**PE P-20:1_20:4**

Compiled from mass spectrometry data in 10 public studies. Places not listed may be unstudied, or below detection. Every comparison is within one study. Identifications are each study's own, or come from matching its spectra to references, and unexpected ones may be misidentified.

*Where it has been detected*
- blood plasma (Mus musculus) [3 studies]
- subcutaneous adipose tissue (Homo sapiens) [1 study]
- visceral adipose tissue (Homo sapiens) [1 study]
- blood plasma (Homo sapiens) [1 study]
- U2OS cells (Homo sapiens) [1 study]
- HT-1080 cells (Homo sapiens) [1 study]
- heart (Mus musculus) [1 study]
- liver (Mus musculus) [1 study]
- heart ventricle (Mus musculus) [1 study]

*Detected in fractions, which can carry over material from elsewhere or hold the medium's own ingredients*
- skeletal muscle, mitochondria (Homo sapiens) [1 study]
- kidney cortex, mitochondria (Rattus norvegicus) [1 study]

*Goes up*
- dnPI3K transgene (homozygous) vs non-transgenic, females [atria of approximately 20-week-old female FVB/N mice]: 1.9-fold (n=10)
- dnPI3K transgene (homozygous) vs non-transgenic, males [atria of approximately 20-week-old male FVB/N mice]: 2.1-fold (n=7)
- dnPI3K transgene (homozygous) vs non-transgenic, males [ventricles of approximately 20-week-old male FVB/N mice]: 1.7-fold (n=7)

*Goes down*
- alkylglycerol diet vs standard chow, in dilated cardiomyopathy [blood plasma of 26-week-old female mice]: 3-fold (n=7)
- alkylglycerol diet vs standard chow, in non-transgenic mice [blood plasma of 26-week-old female mice]: 3.7-fold (n=11)
- alkylglycerol diet vs standard chow, in dilated cardiomyopathy [blood plasma of 26-week-old male mice]: 2.8-fold (n=8)
- alkylglycerol diet vs standard chow, in non-transgenic mice [ventricles of 26-week-old female mice]: 1.6-fold (n=11)
- alkylglycerol diet vs standard chow, in dilated cardiomyopathy [ventricles of 26-week-old male mice]: 1.6-fold (n=8)
- alkylglycerol diet vs standard chow, in non-transgenic mice [ventricles of 26-week-old male mice]: 1.7-fold (n=7)